Acbd5 (Acyl-CoA-binding domain-containing protein 5) in Rattus norvegicus

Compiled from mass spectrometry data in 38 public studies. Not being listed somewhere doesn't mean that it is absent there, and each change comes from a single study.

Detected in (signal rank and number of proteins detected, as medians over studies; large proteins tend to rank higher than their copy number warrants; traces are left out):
- kidney tubules; no. 1500 of 5900 (1 study)
- spinal cord; no. 1900 of 5500 (4 studies, 1200 to 3500)
- lateral septum; no. 1600 of 3800 (1 study)
- glomerulus; no. 2300 of 6200 (1 study)
- kidney; no. 2200 of 5100 (4 studies, 1700 to 3600)
- liver; no. 1800 of 3500 (10 studies, middle half 1400 to 2400)
- INS-1 cells; no. 2400 of 5000 (1 study)
- bone marrow mesenchymal stromal cells; no. 3100 of 7300 (1 study)
- testis; no. 2000 of 2800 (1 study)
- oligodendrocyte precursor cells; no. 2200 of 3400 (1 study)
- heart; no. 2800 of 5700 (2 studies, 2500 to 3100)
- INS-1 832/13 cells; no. 2200 of 3200 (1 study)
- hippocampus; no. 3700 of 8000 (3 studies, 3500 to 5500)
- cerebellar white matter; no. 2900 of 4900 (1 study)
- trigeminal ganglion; no. 2900 of 4800 (1 study)
- submandibular gland; no. 2900 of 4700 (1 study)
- cerebellum molecular layer; no. 3100 of 5100 (1 study)
- cardiomyocytes; no. 2800 of 4000 (3 studies, 840 to 3000)
- cultured neuronal cells; no. 3500 of 6300 (1 study)
- NR8383 cells; no. 3500 of 6000 (1 study)
- INS-1E cells; no. 4600 of 10000 (1 study)
- primitive heart tube; no. 4600 of 7100 (1 study)
- neurointermediate lobe of pituitary; no. 4600 of 7000 (1 study)

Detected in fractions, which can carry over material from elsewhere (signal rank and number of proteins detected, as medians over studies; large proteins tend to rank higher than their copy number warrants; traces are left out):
- liver, microsomes; no. 1400 of 5400 (1 study)
- INS-1E cells, membranes; no. 2700 of 9300 (1 study)

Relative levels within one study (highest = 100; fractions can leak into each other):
- fractions of INS-1E cells: membranes 100, whole 46, nucleus 31

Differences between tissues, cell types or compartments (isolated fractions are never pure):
- membrane fraction vs total lysate — Rattus norvegicus INS-1E cells — 1.8-fold higher (n=3)
- nucleus vs total lysate — Rattus norvegicus INS-1E cells — 1.6-fold lower (n=3)